== ARL6IP6, ADP ribosylation factor like GTPase 6 interacting protein 6 in Canis lupus ==

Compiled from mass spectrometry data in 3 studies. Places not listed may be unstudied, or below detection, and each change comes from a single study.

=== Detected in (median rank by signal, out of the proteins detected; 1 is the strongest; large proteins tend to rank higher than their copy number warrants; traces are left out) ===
- endothelial colony-forming cells	no. 2500 of 7200 (1 study)

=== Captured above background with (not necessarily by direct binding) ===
- OSBP-TurboID vs wild-type cells without TurboID, in streptavidin pull-downs from canine MDCK cells stably expressing OSBP-TurboID-HA vs streptavidin pull-downs from wild-type canine MDCK cells without TurboID: 3.3x (n=3)
- claudin 1 pull-down vs GFP alone, in anti-GFP pull-downs from MDCK-C7 cells expressing tagged human claudins or GFP: 2.2x (n=4)
- claudin 11 pull-down vs GFP alone, in anti-GFP pull-downs from MDCK-C7 cells expressing tagged human claudins or GFP: 3x (n=4)
- claudin 12 pull-down vs GFP alone, in anti-GFP pull-downs from MDCK-C7 cells expressing tagged human claudins or GFP: 3.7x (n=4)
- claudin 14 pull-down vs GFP alone, in anti-GFP pull-downs from MDCK-C7 cells expressing tagged human claudins or GFP: 2.1x (n=4); this study has 4 more such comparisons